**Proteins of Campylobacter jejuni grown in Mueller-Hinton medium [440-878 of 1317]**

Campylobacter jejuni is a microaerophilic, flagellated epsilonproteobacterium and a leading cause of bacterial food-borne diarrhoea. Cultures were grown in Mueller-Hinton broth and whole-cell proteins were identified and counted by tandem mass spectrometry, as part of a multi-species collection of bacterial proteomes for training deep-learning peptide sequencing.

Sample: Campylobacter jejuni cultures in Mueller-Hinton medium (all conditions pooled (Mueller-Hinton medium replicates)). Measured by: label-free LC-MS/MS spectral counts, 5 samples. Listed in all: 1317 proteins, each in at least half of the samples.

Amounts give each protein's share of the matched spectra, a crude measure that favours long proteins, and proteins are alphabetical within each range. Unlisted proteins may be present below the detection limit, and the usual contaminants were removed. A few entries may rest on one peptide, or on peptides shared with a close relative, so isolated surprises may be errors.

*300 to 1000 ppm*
gene_or_accession,description
AIW09300.1,dihydroxy-acid dehydratase
AIW09303.1,hydrolase
AIW09309.1,fumarylacetoacetase
AIW09311.1,adenylosuccinate lyase
AIW09314.1,FAD-dependent thymidylate synthase
AIW09317.1,L-asparaginase
AIW09322.1,hypothetical protein CJH_00215
AIW09323.1,cytochrome C
AIW09336.1,lysine decarboxylase
AIW09339.1,flagellar motor switch protein FliY
AIW09340.1,flagellar motor switch protein FliM
AIW09346.1,3-dehydroquinate dehydratase
AIW09347.1,chlorohydrolase
AIW09355.1,oxidoreductase
AIW09365.1,uracil-DNA glycosylase
AIW09372.1,hypothetical protein CJH_00480
AIW09375.1,
AIW09377.1,methionyl-tRNA formyltransferase
AIW09381.1,F0F1 ATP synthase subunit B'
AIW09387.1,F0F1 ATP synthase subunit epsilon
AIW09389.1,biopolymer transporter ExbD
AIW09390.1,energry transducer TonB
AIW09395.1,malonyl CoA-ACP transacylase
AIW09396.1,S-adenosylhomocysteine nucleosidase
AIW09406.1,acetyl-CoA carboxylase subunit beta
AIW09409.1,prephenate dehydrogenase
AIW09422.1,ABC transporter substrate-binding protein
AIW09430.1,hypothetical protein CJH_00790
AIW09440.1,molybdenum cofactor biosynthesis protein MoeA
AIW09451.1,iron ABC transporter ATP-binding protein
AIW09453.1,iron deficiency-induced protein A
AIW09461.1,transporter
AIW09465.1,phosphoribosylglycinamide formyltransferase
AIW09467.1,hypothetical protein CJH_00980
AIW09468.1,Fis family transcriptional regulator
AIW09470.1,ATP-dependent Clp protease proteolytic subunit
AIW09473.1,ATP synthase
AIW09476.1,
AIW09483.1,translation initiation factor IF-3
AIW09490.1,N-acetyl-gamma-glutamyl-phosphate reductase
AIW09495.1,nicotinate phosphoribosyltransferase
AIW09533.1,bacterioferritin comigratory protein
AIW09543.1,phosphoserine phosphatase
AIW09548.1,transcription elongation factor GreA
AIW09549.1,ipid-A-disaccharide synthase
AIW09550.1,ABC transporter ATPase
AIW09552.1,stationary phase survival protein SurE
AIW09553.1,MoeB/ThiF family protein
AIW09557.1,3-methyl-2-oxobutanoate hydroxymethyltransferase
AIW09559.1,
AIW09565.1,8-amino-7-oxononanoate synthase
AIW09578.1,flagellar motor switch protein FliG
AIW09583.1,ubiquinone/menaquinone biosynthesis methyltransferase
AIW09584.1,exodeoxyribonuclease VII large subunit
AIW09585.1,MFS transporter
AIW09587.1,3-oxoacyl-ACP synthase
AIW09588.1,phosphate acyltransferase
AIW09589.1,50S ribosomal protein L32
AIW09591.1,nucleoside diphosphate kinase
AIW09596.1,flagellar motor protein MotA
AIW09603.1,anthranilate synthase subunit I
AIW09604.1,anthranilate synthase
AIW09607.1,tryptophan synthase subunit alpha
AIW09611.1,guanosine polyphosphate pyrophosphohydrolase
AIW09621.1,coproporphyrinogen III oxidase
AIW09627.1,4Fe-4S ferredoxin
AIW09629.1,hypothetical protein CJH_01845
AIW09630.1,glutathionylspermidine synthase
AIW09631.1,2-hydroxyacid dehydrogenase
AIW09632.1,hypothetical protein CJH_01860
AIW09637.1,sulfoxide reductase catalytic subunit YedY
AIW09642.1,2-dehydro-3-deoxyphosphooctonate aldolase
AIW09646.1,tryptophanyl-tRNA synthetase
AIW09652.1,pantothenate kinase
AIW09661.1,ABC transporter
AIW09663.1,shikimate 5-dehydrogenase
AIW09694.1,pyridoxamine 5'-phosphate oxidase
AIW09696.1,(2Fe-2S)-binding protein
AIW09697.1,heterodisulfide reductase subunit B
AIW09699.1,acyl carrier protein
AIW09706.1,ribulose-phosphate 3-epimerase
AIW09708.1,phosphomethylpyrimidine synthase
AIW09711.1,clan AA aspartic protease
AIW09714.1,hypothetical protein CJH_02315
AIW09719.1,ATP-dependent DNA helicase RecG
AIW09724.1,glutamine ABC transporter ATP-binding protein
AIW09751.1,indole-3-glycerol-phosphate synthase
AIW09767.1,hypothetical protein CJH_02615
AIW09780.1,malate dehydrogenase
AIW09789.1,octaprenyl-diphosphate synthase
AIW09793.1,porphobilinogen deaminase
AIW09819.1,"3,4-dihydroxy-2-butanone 4-phosphate synthase"
AIW09820.1,aspartyl-tRNA amidotransferase subunit B
AIW09822.1,acetolactate synthase
AIW09826.1,preprotein translocase subunit TatB
AIW09831.1,DNA polymerase III subunit delta'
AIW09837.1,tRNA methyltransferase
AIW09846.1,membrane protein
AIW09851.1,polyphosphate kinase
AIW09853.1,ABC transporter substrate-binding protein
AIW09854.1,macrolide ABC transporter ATP-binding protein
AIW09855.1,transporter
AIW09857.1,hypothetical protein CJH_03095
AIW09872.1,hydrogenase formation protein HypD
AIW09877.1,ribonuclease R
AIW09879.1,hypothetical protein CJH_03205
AIW09884.1,inorganic pyrophosphatase
AIW09892.1,RlpA-like lipoprotein
AIW09898.1,penicillin-binding protein 2
AIW09903.1,
AIW09905.1,peptidase
AIW09906.1,50S ribosomal protein L9
AIW09910.1,lipopolysaccharide ABC transporter ATP-binding protein
AIW09911.1,RNA polymerase sigma54 factor
AIW09915.1,excinuclease ABC subunit B
AIW09920.1,4-hydroxy-3-methylbut-2-en-1-yl diphosphate synthase
AIW09934.1,chemotaxis protein
AIW09937.1,hypothetical protein CJH_03535
AIW09938.1,glycyl-tRNA synthetase
AIW09942.1,ribosomal large subunit pseudouridine synthase C
AIW09946.1,ribosome maturation protein RimM
AIW09947.1,tRNA (guanine-N1)-methyltransferase
AIW09959.1,molybdopterin adenylyltransferase
AIW09960.1,magnesium transporter
AIW09988.1,serine acetyltransferase
AIW09990.1,histidyl-tRNA synthase
AIW09997.1,methionine ABC transporter substrate-binding protein
AIW10001.1,ATP-dependent DNA helicase
AIW10018.1,UDP-N-acetylmuramoyl-tripeptide--D-alanyl-D-alanine ligase
AIW10021.1,D-alanine--D-alanine ligase
AIW10023.1,
AIW10025.1,cysteinyl-tRNA synthetase
AIW10026.1,ABC transporter permease
AIW10028.1,protease
AIW10033.1,NAD synthetase
AIW10038.1,amino acid ABC transporter substrate-binding protein
AIW10042.1,phosphopantothenate synthase
AIW10048.1,threonine dehydratase
AIW10053.1,oxidoreductase
AIW10060.1,fructose-1 6-bisphosphatase
AIW10064.1,glutamyl-tRNA synthetase
AIW10065.1,metallophosphoesterase
AIW10066.1,phosphatidylserine decarboxylase
AIW10074.1,"bifunctional 5,10-methylene-tetrahydrofolate dehydrogenase/ 5,10-methylene-tetrahydrofolate cyclohydrolase"
AIW10075.1,signal peptidase
AIW10081.1,para-aminobenzoate synthase
AIW10082.1,integrase
AIW10093.1,hypothetical protein CJH_04390
AIW10094.1,flagellar biosynthesis protein FlhA
AIW10096.1,30S ribosomal protein S15
AIW10099.1,ABC transporter ATP-binding protein
AIW10105.1,4-hydroxy-3-methylbut-2-enyl diphosphate reductase
AIW10106.1,3-phosphoshikimate 1-carboxyvinyltransferase
AIW10109.1,hypothetical protein CJH_04480
AIW10113.1,peptide ABC transporter ATP-binding protein
AIW10116.1,alanine racemase
AIW10124.1,CiaB protein
AIW10133.1,chemotaxis protein CheR
AIW10136.1,membrane protein
AIW10140.1,GTP-binding protein YchF
AIW10146.1,F0F1 ATP synthase subunit C
AIW10148.1,2-acyl-glycerophospho-ethanolamine acyltransferase
AIW10151.1,membrane protein
AIW10157.1,apolipoprotein acyltransferase
AIW10160.1,hypothetical protein CJH_04780
AIW10164.1,molecular chaperone DnaJ
AIW10166.1,tRNA modification GTPase TrmE
AIW10167.1,hypothetical protein CJH_04815
AIW10184.1,aminoacyl-histidine dipeptidase
AIW10193.1,oxidoreductase
AIW10196.1,ornithine carbamoyltransferase
AIW10202.1,LysR family transcriptional regulator
AIW10208.1,radical SAM protein
AIW10217.1,branched-chain amino acid ABC transporter ATP-binding protein
AIW10220.1,branched-chain amino acid ABC transporter substrate-binding protein
AIW10221.1,branched-chain amino acid ABC transporter substrate-binding protein
AIW10228.1,hypothetical protein CJH_05145
AIW10246.1,thiamine biosynthesis protein ThiH
AIW10247.1,thiazole synthase
AIW10257.1,carbon-nitrogen hydrolase
AIW10265.1,NAD(P)H-flavin oxidoreductase
AIW10271.1,single-stranded DNA-binding protein
AIW10274.1,hypothetical protein CJH_05400
AIW10276.1,pyrroline-5-carboxylate reductase
AIW10284.1,ATP-binding protein
AIW10293.1,preprotein translocase subunit YajC
AIW10305.1,thioredoxin
AIW10313.1,phosphatidylserine decarboxylase
AIW10316.1,chemotaxis protein CheY
AIW10319.1,aminotransferase DegT
AIW10323.1,glycosyl transferase family 1
AIW10324.1,peptide-binding protein
AIW10325.1,glycosyl transferase family 1
AIW10328.1,ABC transporter ATP-binding protein
AIW10329.1,UDP-galactose-4-epimerase
AIW10331.1,glycosyl transferase family 1
AIW10344.1,cytochrome C
AIW10350.1,cation-transporting ATPase
AIW10365.1,preprotein translocase subunit TatA
AIW10366.1,guanylate kinase
AIW10368.1,ABC transporter ATP-binding protein
AIW10371.1,SAM-dependent methyltransferase
AIW10373.1,ubiquinol cytochrome C oxidoreductase
AIW10383.1,glycerol-3-phosphate dehydrogenase
AIW10385.1,S-ribosylhomocysteinase
AIW10388.1,5-methyltetrahydropteroyltriglutamate--homocysteine methyltransferase
AIW10392.1,DNA repair protein RadA
AIW10393.1,cell division protein FtsY
AIW10394.1,thioredoxin
AIW10413.1,
AIW10417.1,MerR family transcriptional regulator
AIW10422.1,peptidase M23
AIW10424.1,exopolyphosphatase
AIW10425.1,pyridoxine 5'-phosphate synthase
AIW10430.1,uroporphyrinogen decarboxylase
AIW10432.1,membrane protein
AIW10433.1,excinuclease ABC subunit C
AIW10437.1,phosphoribosylamine--glycine ligase
AIW10442.1,membrane protein
AIW10448.1,sensor histidine kinase
AIW10459.1,DNA-directed RNA polymerase subunit omega
AIW10461.1,peptidase M23
AIW10467.1,cell division protein FtsX
AIW10468.1,ABC transporter ATP-binding protein
AIW10471.1,ribosomal large subunit pseudouridine synthase D
AIW10474.1,potassium transporter
AIW10479.1,hypothetical protein CJH_06530
AIW10481.1,acetyl-CoA carboxylase
AIW10482.1,deoxycytidine triphosphate deaminase
AIW10484.1,C4 aminotransferase
AIW10488.1,SAM-dependent methlyltransferase
AIW10501.1,imidazole glycerol phosphate synthase
AIW10503.1,pseudaminic acid biosynthesis PseA protein
AIW10504.1,carboxylate-amine ligase
AIW10506.1,type 11 methyltransferase
AIW10509.1,PseD protein
AIW10511.1,flagellin
AIW10513.1,motility accessory factor
AIW10518.1,1-deoxy-D-xylulose 5-phosphate reductoisomerase
AIW10544.1,Holliday junction DNA helicase RuvB
AIW10553.1,nicotinate phosphoribosyltransferase
AIW10556.1,membrane protein
AIW10575.1,2-methylcitrate dehydratase
AIW10585.1,hypothetical protein CJH_07120
AIW10615.1,hypothetical protein CJH_07275
AIW10624.1,hypothetical protein CJH_07320
AIW10642.1,phospho-sugar mutase
AIW10648.1,capsule polysaccharide transporter
AIW10649.1,capsule polysaccharide transporter
AIW10651.1,sugar nucleotidyltransferase
AIW10659.1,phosphoheptose isomerase
AIW10669.1,NAD-dependent dehydratase
AIW10670.1,glycosyl transferase family 2
AIW10683.1,ribosomal protein S12 methylthiotransferase
AIW10686.1,tRNA pseudouridine synthase D
AIW10711.1,hypothetical protein CJH_07770
AIW10715.1,cytochrome CBB3
AIW10719.1,
AIW10722.1,competence/damage-inducible domain protein
AIW10731.1,regulator
AIW10733.1,regulatory protein
AIW10734.1,formate dehydrogenase accessory protein FdhD
AIW10736.1,formate dehydrogenase
AIW10745.1,molybdenum cofactor biosynthesis protein MoaA
AIW10755.1,glucose-6-phosphate isomerase
AIW10756.1,UTP--glucose-1-phosphate uridylyltransferase
AIW10761.1,LamB/YcsF family protein
AIW10763.1,allophanate hydrolase
AIW10768.1,NADP-dependent alcohol dehydrogenase
AIW10769.1,DEAD/DEAH box helicase
AIW10790.1,NADH-ubiquinone oxidoreductase chain E
AIW10799.1,peptide ABC transporter substrate-binding protein
AIW10801.1,globin
AIW10802.1,multidrug ABC transporter ATP-binding protein
AIW10808.1,30S ribosomal protein S11
AIW10813.1,bifunctional histidinal dehydrogenase/ histidinol dehydrogenase
AIW10814.1,imidazoleglycerol-phosphate dehydratase
AIW10827.1,peptide chain release factor 1
AIW10828.1,hypothetical protein CJH_08390
AIW10829.1,ligand-gated channel
AIW10832.1,hemin transporter
AIW10848.1,ATP-binding protein
AIW10849.1,chorismate synthase
AIW10853.1,DNA primase
AIW10863.1,ABC transporter substrate-binding protein
AIW10874.1,membrane protein
AIW10875.1,ABC transporter permease
AIW10876.1,membrane protein
AIW10877.1,
AIW10879.1,thioredoxin
AIW10887.1,succinyl-CoA ligase
AIW10892.1,hypothetical protein CJH_08765
AIW10905.1,30S ribosomal protein S14
AIW10907.1,50S ribosomal protein L24
AIW10909.1,30S ribosomal protein S17
AIW10910.1,50S ribosomal protein L29
AIW10922.1,16S rRNA methyltransferase
AIW10924.1,50S rRNA methyltransferase
AIW10926.1,lipopolysaccharide biosynthesis protein
AIW10931.1,2-isopropylmalate synthase
AIW10933.1,hypothetical protein CJH_08990
AIW10936.1,hypothetical protein CJH_09005

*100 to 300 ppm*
id,description
AIW09308.1,cytochrome B6
AIW09324.1,poly(A) polymerase
AIW09358.1,cytochrome C oxidase subunit II
AIW09359.1,cytochrome C oxidase subunit I
AIW09361.1,cytochrome C oxidase subunit II
AIW09364.1,aspartate racemase
AIW09388.1,flagellar motor protein MotA
AIW09402.1,tRNA-dihydrouridine synthase
AIW09411.1,UDP-3-O-(3-hydroxymyristoyl) glucosamine N-acyltransferase
AIW09419.1,mcrBC 5-methylcytosine restriction system component
AIW09432.1,RNA methyltransferase
AIW09433.1,16S rRNA methyltransferase
AIW09448.1,hypothetical protein CJH_00885
AIW09466.1,kinase
AIW09472.1,GTP cyclohydrolase
AIW09475.1,dihydrodipicolinate reductase
AIW09484.1,DNA modification methylase
AIW09492.1,acetylglutamate kinase
AIW09493.1,acetylornithine aminotransferase
AIW09498.1,orotate phosphoribosyltransferase
AIW09499.1,ribosome-recycling factor
AIW09514.1,molybdenum cofactor biosynthesis protein C
AIW09517.1,exodeoxyribonuclease III
AIW09523.1,SAM-dependent methyltransferase
AIW09526.1,trimethylamine N-oxide reductase I catalytic subunit
AIW09534.1,hypothetical protein CJH_01365
AIW09556.1,pantoate--beta-alanine ligase
AIW09571.1,peptidyl-tRNA hydrolase
AIW09572.1,membrane protein
AIW09573.1,diaminopimelate decarboxylase
AIW09579.1,flagellar assembly protein FliH
AIW09608.1,hypothetical protein CJH_01740
AIW09622.1,chain-length determining protein
AIW09626.1,TetR family transcriptional regulator
AIW09675.1,histidine triad (HIT) protein
AIW09704.1,hypothetical protein CJH_02265
AIW09709.1,membrane protein
AIW09710.1,membrane protein
AIW09712.1,hypothetical protein CJH_02305
AIW09721.1,transcriptional regulator
AIW09753.1,tRNA 2-selenouridine synthase
AIW09756.1,oxidoreductase
AIW09757.1,aminotransferase DegT
AIW09759.1,septum formation protein Maf
AIW09766.1,phosphoribosylformylglycinamidine synthase
AIW09802.1,hypothetical protein CJH_02805
AIW09804.1,amidohydrolase
AIW09830.1,hypothetical protein CJH_02960
AIW09832.1,dihydropteroate synthase
AIW09839.1,hypothetical protein CJH_03005
AIW09842.1,endonuclease III
AIW09850.1,thiol:disulfide interchange protein
AIW09870.1,hydrogenase
AIW09896.1,GTP-binding protein YsxC
AIW09919.1,primosome assembly protein PriA
AIW09925.1,membrane protein
AIW09926.1,membrane protein
AIW09927.1,16S rRNA methyltransferase
AIW09936.1,N5-carboxyaminoimidazole ribonucleotide mutase
AIW09941.1,3-deoxy-D-manno-octulosonic acid transferase
AIW09951.1,ArsC family transcriptional regulator
AIW09957.1,peptidase M48
AIW09982.1,heat shock protein GrpE
AIW09984.1,zn-dependent hydrolase
AIW09985.1,cupin
AIW09992.1,phosphopantetheine adenylyltransferase
AIW10007.1,nitrate reductase
AIW10017.1,signal transduction histidine kinase
AIW10019.1,"2-hydroxy-6-oxohepta-2,4-dienoate hydrolase"
AIW10022.1,Holliday junction DNA helicase RuvA
AIW10100.1,
AIW10125.1,hydrolase
AIW10130.1,amino acid ABC transporter permease
AIW10174.1,hypothetical protein CJH_04850
AIW10175.1,acyl-CoA thioester hydrolase
AIW10189.1,peptidase M20
AIW10213.1,magnesium transporter CorA
AIW10241.1,UDP-diphospho-muramoylpentapeptide beta-N- acetylglucosaminyltransferase
AIW10248.1,thiamine biosynthesis protein ThiF
AIW10287.1,folylpolyglutamate synthase
AIW10289.1,hypothetical protein CJH_05480
AIW10291.1,preprotein translocase subunit SecF
AIW10294.1,apolipoprotein N-acyltransferase
AIW10302.1,carbon storage regulator
AIW10322.1,UDP-galactose phosphate transferase
AIW10326.1,glucosyltransferase
AIW10327.1,glycosyl transferase family 1
AIW10332.1,lauroyl acyltransferase
AIW10336.1,glycosyl transferase family A
AIW10339.1,lipooligosaccharide biosynthesis glycosyltransferase
AIW10353.1,hypothetical protein CJH_05815
AIW10356.1,lactate dehydrogenase
AIW10360.1,peptidylprolyl isomerase
AIW10367.1,highly acidic protein
AIW10378.1,PAS sensor protein
AIW10379.1,C4-dicarboxylate ABC transporter
AIW10381.1,phosphate permease
AIW10391.1,F0F1 ATP synthase subunit A
AIW10409.1,sensor histidine kinase
AIW10420.1,HAD family hydrolase
AIW10475.1,hypothetical protein CJH_06510
AIW10493.1,carbonic anyhydrase
AIW10508.1,motility accessory factor
AIW10521.1,ferrous iron transporter A
AIW10526.1,iron ABC transporter ATP-binding protein
AIW10539.1,membrane protein
AIW10554.1,hypothetical protein CJH_06960
AIW10560.1,ferredoxin
AIW10561.1,selenocysteine synthase
AIW10562.1,translation elongation factor
AIW10568.1,catalase
AIW10577.1,oxidoreductase
AIW10640.1,transcriptional regulator
AIW10641.1,hypothetical protein CJH_07415
AIW10658.1,D-glycero-D-manno-heptose 1-phosphate guanosyltransferase
AIW10671.1,glycosyl transferase
AIW10676.1,ABC transporter ATP-binding protein
AIW10689.1,Ornithine carbamoyltransferase
AIW10702.1,type II protein secretion system D protein
AIW10710.1,hypothetical protein CJH_07765
AIW10712.1,membrane protein
AIW10735.1,formate dehydrogenase
AIW10744.1,molybdenum cofactor biosynthesis protein MoaE
AIW10758.1,metal ABC transporter ATP-binding protein
AIW10765.1,NADPH quinone reductase MdaB
AIW10787.1,NADH:ubiquinone oxidoreductase subunit H
AIW10793.1,NADH dehydrogenase subunit B
AIW10826.1,30S ribosomal protein S20
AIW10842.1,hypothetical protein CJH_08485
AIW10859.1,geranyltranstransferase
AIW10878.1,thioredoxin
AIW10883.1,hypothetical protein CJH_08720
AIW10896.1,biotin synthase
AIW10946.1,hypothetical protein CJH_04215
AIW10955.1,hypothetical protein CJH_05725
AIW10961.1,hypothetical protein CJH_06670
AIW10969.1,hypothetical protein CJH_08085